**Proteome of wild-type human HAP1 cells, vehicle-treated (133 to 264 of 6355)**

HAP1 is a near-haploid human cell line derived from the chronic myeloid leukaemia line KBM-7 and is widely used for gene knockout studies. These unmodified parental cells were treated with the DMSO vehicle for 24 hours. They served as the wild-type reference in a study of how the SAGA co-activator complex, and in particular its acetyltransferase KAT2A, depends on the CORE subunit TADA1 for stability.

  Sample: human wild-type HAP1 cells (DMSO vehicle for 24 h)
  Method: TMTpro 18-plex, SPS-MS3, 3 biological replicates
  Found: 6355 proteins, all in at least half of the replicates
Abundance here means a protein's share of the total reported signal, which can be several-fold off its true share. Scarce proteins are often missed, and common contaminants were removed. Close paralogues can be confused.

SF3B1: 970 ppm; KPNB1: 970 ppm; HNRNPK: 970 ppm; PDIA4: 960 ppm; PA2G4: 960 ppm; MCM4: 960 ppm; NOLC1: 960 ppm; CANX: 950 ppm.
TRIM28: 940 ppm; SMC4: 940 ppm; HEATR1: 940 ppm; TOP1: 930 ppm; RRBP1: 930 ppm; RPS10: 930 ppm; GTF2I: 930 ppm; MCM2: 930 ppm.
LMNA: 930 ppm; GMPS: 930 ppm; EIF5B: 930 ppm; RACK1: 920 ppm; IQGAP1: 920 ppm; ATIC: 920 ppm; MDH2: 920 ppm; RCC2: 910 ppm.
ALDOA: 900 ppm; MCM6: 890 ppm; PRDX6: 890 ppm; HADHA: 890 ppm; MCM5: 890 ppm; NUP93: 880 ppm; DHX15: 880 ppm; PAICS: 870 ppm.
IMMT: 870 ppm; VIM: 870 ppm; SFPQ: 870 ppm; TARS1: 870 ppm; IMPDH2: 870 ppm; ACACA: 870 ppm; PPIB: 860 ppm; DPYSL5: 860 ppm.
ASNS: 860 ppm; SF3A1: 860 ppm; AGL: 850 ppm; IARS1: 850 ppm; UTP20: 850 ppm; MATR3: 840 ppm; MYBBP1A: 840 ppm; EIF4G2: 840 ppm.
BAZ1B: 830 ppm; RPS4X: 830 ppm; PSAT1: 830 ppm; SMC3: 830 ppm; NCAPD2: 830 ppm; TFRC: 830 ppm; DIAPH1: 820 ppm; TAGLN2: 820 ppm.
SYNCRIP: 820 ppm; GDI2: 820 ppm; NONO: 820 ppm; NPEPPS: 820 ppm; SND1: 820 ppm; PFAS: 810 ppm; RPL7A: 810 ppm; DDB1: 800 ppm.
YWHAZ: 800 ppm; ANXA1: 800 ppm; RUVBL2: 800 ppm; CSDE1: 800 ppm; HMGCS1: 790 ppm; RARS1: 790 ppm; ILF2: 790 ppm; PCNA: 790 ppm.
NNT: 790 ppm; NUP205: 790 ppm; SF3B3: 790 ppm; PSMD2: 780 ppm; DDX5: 780 ppm; ECPAS: 780 ppm; SMARCA5: 780 ppm; CTNNA1: 780 ppm.
RSL1D1: 770 ppm; PHB2: 770 ppm; ACTG1/ACTB: 770 ppm; COPA: 770 ppm; EEA1: 770 ppm; HMGB2: 760 ppm; KTN1: 760 ppm; RPL6: 760 ppm.
CNOT1: 760 ppm; RPN1: 760 ppm; PDCD6IP: 760 ppm; FSCN1: 760 ppm; KARS1: 760 ppm; RPL24: 750 ppm; NUDC: 750 ppm; MCM3: 750 ppm.
PABPC1/PABPC3: 750 ppm; PSIP1: 740 ppm; COPB1: 740 ppm; PPA1: 740 ppm; GANAB: 730 ppm; FUBP1: 730 ppm; TOP2B: 730 ppm; RRM1: 730 ppm.
NAT10: 730 ppm; PYGL: 730 ppm; UBA6: 730 ppm; SSRP1: 730 ppm; RPL10A: 730 ppm; FH: 730 ppm; CFL1: 720 ppm; CHD4: 720 ppm.
RIF1: 720 ppm; FANCI: 720 ppm; RPL23A: 720 ppm; RPS9: 720 ppm; DDX18: 720 ppm; PPP2R1A: 720 ppm; KIF5B: 720 ppm; MARS1: 710 ppm.
CKB: 710 ppm; IGF2BP1: 700 ppm; LAP3: 700 ppm; USP14: 700 ppm; GSPT1/GSPT2: 700 ppm; USP7: 690 ppm; PRRC2C: 690 ppm; MSH6: 690 ppm.
HSPA4L: 680 ppm; HUWE1: 680 ppm; RPL23: 680 ppm; RUVBL1: 680 ppm.